# Bos taurus ATP2B1 (Calcium-transporting ATPase)

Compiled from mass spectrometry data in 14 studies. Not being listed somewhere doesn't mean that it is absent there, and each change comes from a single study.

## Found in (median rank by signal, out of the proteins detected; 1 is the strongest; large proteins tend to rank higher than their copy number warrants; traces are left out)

* MDBK cells [no. 360 of 3100 (1 study)]
* MDBK cells (Bos taurus with Caprine alphaherpesvirus 1) [no. 390 of 3100 (1 study)]
* cerebral cortex [no. 250 of 1200 (1 study)]
* arcuate nucleus [no. 550 of 4300 (1 study)]
* 8-12 cell embryo [no. 460 of 1600 (1 study)]
* 4-6 cell embryo [no. 470 of 1600 (1 study)]
* embryo [no. 510 of 1700 (1 study)]
* kidney [no. 1000 of 5200 (1 study)]
* anterior pituitary [no. 1200 of 3800 (1 study)]
* blastocyst [no. 1000 of 2200 (2 studies, 410 to 1600)]
* granulosa cells [no. 1500 of 4100 (1 study)]
* rumen epithelium [no. 1500 of 3000 (1 study)]
* myoblasts [no. 2000 of 4800 (1 study)]
* testis [no. 2400 of 4400 (1 study)]

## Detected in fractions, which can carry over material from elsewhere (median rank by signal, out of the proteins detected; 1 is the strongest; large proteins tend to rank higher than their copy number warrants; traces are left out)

* BL20 cells, extracellular vesicles (Bos taurus with Theileria annulata) [no. 44 of 810 (1 study)]
* rod outer segments, membranes [no. 130 of 2900 (1 study)]